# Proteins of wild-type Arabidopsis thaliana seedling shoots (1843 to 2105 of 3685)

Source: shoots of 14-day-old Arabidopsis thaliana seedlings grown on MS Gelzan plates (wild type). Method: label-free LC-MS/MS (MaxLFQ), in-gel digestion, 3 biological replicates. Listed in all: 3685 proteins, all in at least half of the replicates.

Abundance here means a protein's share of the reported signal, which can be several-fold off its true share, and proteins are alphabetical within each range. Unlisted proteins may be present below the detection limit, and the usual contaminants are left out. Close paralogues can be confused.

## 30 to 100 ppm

| gene | protein id | description |
| --- | --- | --- |
| ABC1K8 | Q93Y08 | Protein ACTIVITY OF BC1 COMPLEX KINASE 8, chloroplastic |
| ABCB28 | Q8LPQ6 | ABC transporter B family member 28 |
| ABCC14 | Q9LZJ5 | ABC transporter C family member 14 |
| ACLB-2 | Q9FGX1 | ATP-citrate synthase beta chain protein 2 |
| ACX3 | P0CZ23 | Acyl-coenzyme A oxidase 3, peroxisomal |
| AGO1 | O04379 | Protein argonaute 1 |
| AK2 | O23653 | Aspartokinase 2, chloroplastic |
| AL4 | O81488 | PHD finger protein ALFIN-LIKE 4 |
| ALBA1 | AT1G29250.1 | INVOLVED IN rRNA PROCESSING 5 |
| ALPHAC-AD | Q8LPK4 | AP-2 complex subunit alpha-2 |
| ALY2 | Q8L719 | THO complex subunit 4B |
| ANN4 | Q9ZVJ6 | Annexin D4 |
| AOC4 | Q93ZC5 | Allene oxide cyclase 4, chloroplastic |
| APF2 | Q9LNJ3 | Aspartyl protease family protein 2 |
| ARD3 | Q8W108 | Acireductone dioxygenase 3 |
| ARL8B | Q93Y31 | ADP-ribosylation factor-like protein 8b |
| ASA2 | P32069 | Anthranilate synthase alpha subunit 2, chloroplastic |
| ASN3 | Q9LFU1 | Asparagine synthetase [glutamine-hydrolyzing] 3 |
| At1g01800 | AT1G01800 | NAD(P)-binding Rossmann-fold superfamily protein |
| At1g01930 | AT1G01930 | Uncharacterized protein At1g01930 |
| At1g02816 | AT1G02816 | Uncharacterized protein |
| At1g06650 | Q8H1S4 | 1-aminocyclopropane-1-carboxylate oxidase homolog 3 |
| At1g21065 | AT1G21065 | Uncharacterized protein At1g21065 |
| At1g28140 | AT1G28140 | F3H9.20 protein |
| At1g29350 | AT1G29350 | RNA polymerase II degradation factor-like protein (DUF1296) |
| At1g33600 | AT1G33600 | Leucine-rich repeat (LRR) family protein |
| At1g52360 | Q9C827 | Coatomer subunit beta'-2 |
| At1g54500 | AT1G54500 | At1g54500/F20D21_31 |
| At1g59960 | AT1G59960 | NADP-dependent oxidoreductase domain-containing protein |
| At1g64680 | AT1G64680 | At1g64680 |
| At1g66530 | Q9C713 | Arginine--tRNA ligase, cytoplasmic |
| At1g69250 | AT1G69250 | Uncharacterized protein |
| At1g71810 | Q94BU1 | Uncharacterized aarF domain-containing protein kinase At1g71810, chloroplastic |
| At1g73620 | AT1G73620 | Pathogenesis-related thaumatin superfamily protein |
| At2g05830 | Q9ZUG4 | Methylthioribose-1-phosphate isomerase |
| At2g07732 | AT2G07732 | Ribulose bisphosphate carboxylase large chain, catalytic domain-containing protein |
| At2g21160 | P45434 | Translocon-associated protein subunit alpha |
| At2g25310 | AT2G25310 | ER membrane protein complex subunit-like protein (DUF2012) |
| At2g26230 | O04420 | Uricase |
| At2g28790 | AT2G28790 | Pathogenesis-related thaumatin superfamily protein |
| At2g43945 | AT2G43945 | Cysteine sulfinate desulfinase/cysteine desulfurase and related enzymes |
| At2g44230 | AT2G44230 | At2g44230/F4I1.4 |
| At2g45990 | AT2G45990 | Ribosomal RNA small subunit methyltransferase G |
| At2g47250 | O22899 | Probable pre-mRNA-splicing factor ATP-dependent RNA helicase DEAH3 |
| At3g02770 | Q9M8R9 | Putative 4-hydroxy-4-methyl-2-oxoglutarate aldolase 1 |
| At3g04650 | AT3G04650 | AT3g04650/F7O18_13 |
| At3g07010 | Q9M8Z8 | Probable pectate lyase 8 |
| At3g07810 | AT3G07810 | Putative RNA-binding protein |
| At3g15020 | Q9LKA3 | Malate dehydrogenase 2, mitochondrial |
| At3g25150 | AT3G25150 | AT3g25150/MJL12_9 |
| At3g45190 | AT3G45190 | SIT4 phosphatase-associated family protein |
| At3g46100 | O82413 | Histidine--tRNA ligase, chloroplastic/mitochondrial |
| At3g52300 | Q9FT52 | ATP synthase subunit d, mitochondrial |
| At3g54440 | AT3G54440 | beta-galactosidase |
| At3g55430 | AT3G55430 | glucan endo-1,3-beta-D-glucosidase |
| At3g56460 | AT3G56460 | Enoyl reductase (ER) domain-containing protein |
| At4g01037 | A0MFS5 | Protein WHAT'S THIS FACTOR 1 homolog, chloroplastic |
| At4g01883 | AT4G01883 | Coenzyme Q-binding protein COQ10 START domain-containing protein |
| At4g02580 | O22769 | NADH dehydrogenase [ubiquinone] flavoprotein 2, mitochondrial |
| At4g03200 | AT4G03200 | Uncharacterized protein At4g03200 |
| At4g08520 | Q8H1F4 | Coatomer subunit zeta-3 |
| At4g13360 | Q9T0K7 | 3-hydroxyisobutyryl-CoA hydrolase-like protein 3, mitochondrial |
| At4g14360 | Q93YV7 | Probable methyltransferase PMT3 |
| At4g15930 | AT4G15930 | Dynein light chain |
| At4g17830 | Q9C5C4 | Acetylornithine deacetylase |
| At4g21580 | AT4G21580 | Enoyl reductase (ER) domain-containing protein |
| At4g24350 | AT4G24350 | Phosphorylase superfamily protein |
| At4g26860 | AT4G26860 | Pyridoxal phosphate homeostasis protein |
| At4g26870 | Q8H104 | Aspartate--tRNA ligase 1, cytoplasmic |
| At4g29120 | Q9SZE1 | Probable 3-hydroxyisobutyrate dehydrogenase-like 1, mitochondrial |
| At4g29670 | Q8LCT3 | Thioredoxin-like 2-2, chloroplastic |
| At4g31480 | Q9SV21 | Coatomer subunit beta-1 |
| At4g38225 | AT4G38225 | Glycerol kinase |
| At5g03430 | AT5G03430 | FAD synthase |
| At5g04885 | AT5G04885 | Uncharacterized protein At5g04885 |
| At5g06220 | AT5G06220 | Uncharacterized protein At5g06220 |
| At5g14590 | Q8LPJ5 | Isocitrate dehydrogenase [NADP], chloroplastic/mitochondrial |
| At5g15270 | AT5G15270 | RNA-binding KH domain-containing protein |
| At5g16400 | Q9XFH9 | Thioredoxin F2, chloroplastic |
| At5g17530 | AT5G17530 | phosphoglucomutase (alpha-D-glucose-1,6-bisphosphate-dependent) |
| At5g18800 | Q8LGE7 | NADH dehydrogenase [ubiquinone] 1 alpha subcomplex subunit 8-B |
| At5g23890 | AT5G23890 | AT5G23890 protein |
| At5g27560 | AT5G27560 | DUF1995 domain protein, putative (DUF1995) |
| At5g28740 | AT5G28740 | Uncharacterized protein |
| At5g44320 | AT5G44320 | Eukaryotic translation initiation factor 3 subunit D |
| At5g58490 | AT5G58490 | NAD-dependent epimerase/dehydratase domain-containing protein |
| At5g61240 | AT5G61240 | Cf-5 disease resistance protein-like |
| At5g62930 | Q9FM04 | GDSL esterase/lipase At5g62930 |
| At5g64380 | AT5G64380 | fructose-bisphosphatase |
| At5g66420 | AT5G66420 | AT5g66420/K1F13_7 |
| At5g67150 | AT5G67150 | HXXXD-type acyl-transferase family protein |
| ATAB2 | Q9SFB3 | Protein TAB2 homolog, chloroplastic |
| AtCGLD11 | AT2G21385 | CONSERVED IN THE GREEN LINEAGE AND DIATOMS 11, biogenesis factors required for ATP synthase 3 |
| ATP1 | Q9LU63 | Probable pterin-4-alpha-carbinolamine dehydratase, chloroplastic |
| AtSAP130a | AT3G55200.1 | spliceosome-associated protein 130 a, Arabidopsis thaliana spliceosome-associated protein 130 a |
| BCAT4 | Q9LE06 | Methionine aminotransferase BCAT4 |
| BCAT5 | Q9FYA6 | Branched-chain-amino-acid aminotransferase 5, chloroplastic |
| BIG | Q9SRU2 | Auxin transport protein BIG |
| BSD2 | Q9SN73 | Protein BUNDLE SHEATH DEFECTIVE 2, chloroplastic |
| BXL6 | Q9LXA8 | Probable beta-D-xylosidase 6 |
| CBR2 | P83291 | NADH-cytochrome b5 reductase-like protein |
| CBSCBS2 | Q9CAR3 | SNF1-related protein kinase regulatory subunit gamma-1-like |
| CDA1 | O65896 | Cytidine deaminase 1 |
| CDKA-1 | P24100 | Cyclin-dependent kinase A-1 |
| CHLI2 | Q5XF33 | Magnesium-chelatase subunit ChlI-2, chloroplastic |
| CLC-A | P92941 | Chloride channel protein CLC-a |
| CPFTSY | O80842 | Cell division protein FtsY homolog, chloroplastic |
| CPK9 | Q38868 | Calcium-dependent protein kinase 9 |
| CPN10 | P34893 | 10 kDa chaperonin, mitochondrial |
| CPN60B4 | Q9C667 | Chaperonin 60 subunit beta 4, chloroplastic |
| CRC | Q96318 | 12S seed storage protein CRC |
| CRR6 | O82258 | Protein CHLORORESPIRATORY REDUCTION 6, chloroplastic |
| CRT3 | O04153 | Calreticulin-3 |
| CUL1 | Q94AH6 | Cullin-1 |
| CYP71B7 | Q96514 | Cytochrome P450 71B7 |
| CYTB5-E | Q42342 | Cytochrome b5 isoform E |
| DDI1 | Q1EBV4 | Protein DNA-DAMAGE INDUCIBLE 1 |
| DRG1 | Q9LQK0 | Developmentally-regulated G-protein 1 |
| DRMH1 | P93017 | Dormancy-associated protein homolog 1 |
| EIF(ISO)4E | O04663 | Eukaryotic translation initiation factor isoform 4E |
| EIF2 | AT1G04170 | eukaryotic translation initiation factor 2 gamma subunit |
| EMB2761 | F4IFC5 | Threonine--tRNA ligase, chloroplastic/mitochondrial 2 |
| ERF1-1 | Q39097 | Eukaryotic peptide chain release factor subunit 1-1 |
| FATA2 | Q9SV64 | Oleoyl-acyl carrier protein thioesterase 2, chloroplastic |
| FLK | Q9SR13 | Flowering locus K homology domain |
| FREE1 | Q9ASS2 | Protein FREE1 |
| FSD2 | Q9LU64 | Superoxide dismutase [Fe] 2, chloroplastic |
| FTRC | Q9SJ89 | Ferredoxin-thioredoxin reductase catalytic chain, chloroplastic |
| FTSH3 | Q84WU8 | ATP-dependent zinc metalloprotease FTSH 3, mitochondrial |
| FTSH9 | Q9FIM2 | ATP-dependent zinc metalloprotease FTSH 9, chloroplastic |
| G6PD2 | Q9FY99 | Glucose-6-phosphate 1-dehydrogenase 2, chloroplastic |
| GAMMACA1 | Q9FWR5 | Gamma carbonic anhydrase 1, mitochondrial |
| GBPL3 | AT5G46070 | GUANYLATE-BINDING PROTEIN-LIKE 3 |
| GDH1 | Q43314 | Glutamate dehydrogenase 1 |
| GER2 | Q9LMU0 | Putative GDP-L-fucose synthase 2 |
| GLB1 | Q9ZST4 | Nitrogen regulatory protein P-II homolog |
| GLU2 | Q9T0P4 | Ferredoxin-dependent glutamate synthase 2, chloroplastic |
| GRXS16 | Q8H7F6 | Bifunctional monothiol glutaredoxin-S16, chloroplastic |
| GSTU27 | Q9LZG7 | Glutathione S-transferase U27 |
| GYRBM | Q94BZ7 | DNA gyrase subunit B, mitochondrial |
| HAG2 | Q9FJT8 | Histone acetyltransferase type B catalytic subunit |
| HBP5 | AT5G20140 | haem-binding protein 5 |
| HEXO3 | Q8L7S6 | Beta-hexosaminidase 3 |
| HIL1 | AT4G13550 | HEAT INDUCIBLE LIPASE1 |
| HMGB3 | P93047 | High mobility group B protein 3 |
| HPD | P93836 | 4-hydroxyphenylpyruvate dioxygenase |
| HSP70-2 | P22954 | Heat shock 70 kDa protein 2 |
| IBR3 | Q8RWZ3 | Probable acyl-CoA dehydrogenase IBR3 |
| ILA | F4I893 | Protein ILITYHIA |
| IMPL1 | Q94F00 | Phosphatase IMPL1, chloroplastic |
| ISE2 | B9DFG3 | DExH-box ATP-dependent RNA helicase DExH15 chloroplastic |
| JAL22 | O80950 | Jacalin-related lectin 22 |
| KEA3 | Q9M0Z3 | K(+) efflux antiporter 3, chloroplastic |
| KIN10 | Q38997 | SNF1-related protein kinase catalytic subunit alpha KIN10 |
| LA1 | Q93ZV7 | La protein 1 |
| LACS6 | Q8LPS1 | Long chain acyl-CoA synthetase 6, peroxisomal |
| LCY1 | Q38933 | Lycopene beta cyclase, chloroplastic |
| LIP2 | Q9SXP7 | Octanoyltransferase LIP2, mitochondrial |
| LPA1 | Q9SRY4 | Protein LOW PSII ACCUMULATION 1, chloroplastic |
| LRR-RLK | C0LGN2 | Probable leucine-rich repeat receptor-like serine/threonine-protein kinase At3g14840 |
| LTA3 | Q0WQF7 | Dihydrolipoyllysine-residue acetyltransferase component 1 of pyruvate dehydrogenase complex, mitochondrial |
| LTL1 | Q9M8Y5 | GDSL esterase/lipase LTL1 |
| MAC7 | AT2G38770 | MOS4-ASSOCIATED COMPLEX 7, EMBRYO DEFECTIVE 2765 |
| MEE59 | AT4G37300 | maternal effect embryo arrest 59 |
| MO1 | O81815 | Monooxygenase 1 |
| MPH1 | Q9FL44 | Protein MAINTENANCE OF PSII UNDER HIGH LIGHT 1 |
| MTK | Q9C6D2 | Methylthioribose kinase |
| MVD1 | O23722 | Diphosphomevalonate decarboxylase MVD1, peroxisomal |
| ndhO | Q9S829 | NAD(P)H-quinone oxidoreductase subunit O, chloroplastic |
| NIA1 | P11832 | Nitrate reductase [NADH] 1 |
| NLP2 | Q94JV5 | Deaminated glutathione amidase, chloroplastic/cytosolic |
| NQR | AT1G49670.1 |  |
| NUDT1 | Q9CA40 | Nudix hydrolase 1 |
| OEP80 | Q9C5J8 | Outer envelope protein 80, chloroplastic |
| ORP3B | Q9SR33 | Oxysterol-binding protein-related protein 3B |
| ORP3C | Q93Y40 | Oxysterol-binding protein-related protein 3C |
| PAE1 | O81149 | Proteasome subunit alpha type-5-A |
| PAL1 | P35510 | Phenylalanine ammonia-lyase 1 |
| PAT1 | Q02166 | Anthranilate phosphoribosyltransferase, chloroplastic |
| PBE1 | O23717 | Proteasome subunit beta type-5-A |
| PDAT1 | Q9FNA9 | Phospholipid:diacylglycerol acyltransferase 1 |
| PGDH3 | Q9LT69 | D-3-phosphoglycerate dehydrogenase 3, chloroplastic |
| PHB2 | Q9ZNT7 | Prohibitin-2, mitochondrial |
| PHOS34 | Q8L4N1 | Universal stress protein PHOS34 |
| PIP1-3 | Q08733 | Aquaporin PIP1-3 |
| PIP2-3 | P30302 | Aquaporin PIP2-3 |
| PLR1 | Q56Y42 | Pyridoxal reductase, chloroplastic |
| PMDH1 | O82399 | Malate dehydrogenase 1, peroxisomal |
| PP2AA2 | Q38950 | Serine/threonine-protein phosphatase 2A 65 kDa regulatory subunit A beta isoform |
| PPA1 | Q93V56 | Soluble inorganic pyrophosphatase 1 |
| PPH1 | P49599 | Protein phosphatase 2C 57 |
| PPOX2 | Q8S9J1 | Protoporphyrinogen oxidase 2, chloroplastic/mitochondrial |
| PRL1 | Q42384 | Protein pleiotropic regulatory locus 1 |
| PROC1 | P54904 | Pyrroline-5-carboxylate reductase |
| PRORP1 | Q66GI4 | Proteinaceous RNase P 1, chloroplastic/mitochondrial |
| PRP39-1 | Q93ZR3 | Pre-mRNA-processing factor 39-1 |
| PTAC10 | F4JF21 | Protein PLASTID TRANSCRIPTIONALLY ACTIVE 10 |
| PTAC18 | AT2G32180.1 | plastid transcriptionally active 18 |
| PTAC5 | A1A6M1 | Protein disulfide isomerase pTAC5, chloroplastic |
| PTP1 | O82656 | Protein-tyrosine-phosphatase PTP1 |
| PUR5 | Q05728 | Phosphoribosylformylglycinamidine cyclo-ligase, chloroplastic |
| PUR7 | P38025 | Phosphoribosylaminoimidazole-succinocarboxamide synthase, chloroplastic |
| PVA11 | Q8VZ95 | Vesicle-associated protein 1-1 |
| PYD2 | Q9FMP3 | Dihydropyrimidinase |
| PYD3 | Q8H183 | Beta-ureidopropionase |
| PYRD | Q8GWP5 | Riboflavin biosynthesis protein PYRD, chloroplastic |
| RABE1E | Q9SF91 | Ras-related protein RABE1e |
| RABF2B | Q9SN68 | Ras-related protein RABF2b |
| RANBP1A | Q9LMK7 | Ran-binding protein 1 homolog a |
| RBB1 | AT5G40450 | Regulator of bulb biogenesis1 |
| RER1A | O48670 | Protein RER1A |
| RGGA | O23523 | RGG repeats nuclear RNA binding protein A |
| RH12 | Q9M2E0 | DEAD-box ATP-dependent RNA helicase 12 |
| RH38 | Q93ZG7 | DEAD-box ATP-dependent RNA helicase 38 |
| RHM2 | Q9LPG6 | Trifunctional UDP-glucose 4,6-dehydratase/UDP-4-keto-6-deoxy-D-glucose 3,5-epimerase/UDP-4-keto-L-rhamnose-reductase RHM2 |
| RIBA1 | P47924 | Bifunctional riboflavin biosynthesis protein RIBA 1, chloroplastic |
| RIBA2 | Q6NLQ7 | Monofunctional riboflavin biosynthesis protein RIBA 2, chloroplastic |
| RPL19B | Q9LUQ6 | Large ribosomal subunit protein eL19z |
| RPL35 | Q8VZ55 | Large ribosomal subunit protein bL35c |
| RPN5A | Q9FIB6 | 26S proteasome non-ATPase regulatory subunit 12 homolog A |
| rpoC2 | P56764 | DNA-directed RNA polymerase subunit beta'' |
| RPS19C | Q9FNP8 | Small ribosomal subunit protein eS19x |
| RPS6A | O48549 | Small ribosomal subunit protein eS6z |
| RTNLB3 | Q9SH59 | Reticulon-like protein B3 |
| SBA3 | AT2G18330 | ATPase family AAA Domain-containing protein 3B1, SHOT1 Binding ATPase 3 |
| SCD1 | Q8RXA7 | DENN domain and WD repeat-containing protein SCD1 |
| SDH6 | Q941A6 | Succinate dehydrogenase subunit 6, mitochondrial |
| SDR1 | Q9M2E2 | (+)-neomenthol dehydrogenase |
| SEC6 | Q94AI6 | Exocyst complex component SEC6 |
| SEOA | Q93XX2 | Protein SIEVE ELEMENT OCCLUSION A |
| SKD1 | Q9ZNT0 | Protein SUPPRESSOR OF K(+) TRANSPORT GROWTH DEFECT 1 |
| SKL1 | Q9LW20 | Probable inactive shikimate kinase like 1, chloroplastic |
| SLY1 | Q9SL48 | SEC1 family transport protein SLY1 |
| SOT12 | P52839 | Cytosolic sulfotransferase 12 |
| SOT16 | Q9C9D0 | Cytosolic sulfotransferase 16 |
| SRP-54C | P49967 | Signal recognition particle subunit SRP54 3 |
| SSU3 | Q9LYT7 | 3-isopropylmalate dehydratase small subunit 3 |
| STP1 | P23586 | Sugar transport protein 1 |
| STR15 | Q38853 | Rhodanese-like domain-containing protein 15, chloroplastic |
| STR2 | Q24JL3 | Thiosulfate/3-mercaptopyruvate sulfurtransferase 2 |
| SUS1 | P49040 | Sucrose synthase 1 |
| SYCO | F4IPY2 | Cysteine--tRNA ligase, chloroplastic/mitochondrial |
| TIC100 | Q8LPR8 | Protein TIC 100 |
| TIF3E1 | Q9C5Z3 | Eukaryotic translation initiation factor 3 subunit E |
| TIF4A-3 | Q9CAI7 | Eukaryotic initiation factor 4A-3 |
| TIM44-2 | Q5XF06 | Mitochondrial import inner membrane translocase subunit TIM44-2 |
| TKL-2 | F4IW47 | Transketolase-2, chloroplastic |
| TSBtype2 | AT5G38530.1 | tryptophan synthase beta type 2 |
| TYRAAT2 | Q9LMR3 | Arogenate dehydrogenase 2, chloroplastic |
| UBA2 | P92974 | Ubiquitin-activating enzyme E1 2 |
| UBP14 | Q8L6Y1 | Ubiquitin carboxyl-terminal hydrolase 14 |
| UEV1C | Q9SJ44 | Ubiquitin-conjugating enzyme E2 variant 1C |
| UFD1 | AT2G21270 | ubiquitin fusion degradation 1 |
| UGT74F2 | O22822 | UDP-glycosyltransferase 74F2 |
| UGT89C1 | Q9LNE6 | Flavonol 7-O-rhamnosyltransferase |
| UKL1 | Q9FKS0 | Uridine/cytidine kinase UKL1, chloroplastic |
| UPF1 | Q9FJR0 | Regulator of nonsense transcripts 1 homolog |
| UPL2 | Q8H0T4 | E3 ubiquitin-protein ligase UPL2 |
| VAMP711 | O49377 | Vesicle-associated membrane protein 711 |
| XBCP3 | AT1G09850.1 | xylem bark cysteine peptidase 3 |
| XRN3 | Q9FQ03 | 5'-3' exoribonuclease 3 |
| Y14 | F4I9J7 | RNA-binding protein Y14 |
| ZRF1b | AT5G06110 | ZUOTIN-RELATED FACTOR 1b, gonidialess A/Zuotin related factor A2, gonidialess A/Zuotin related factor A1 |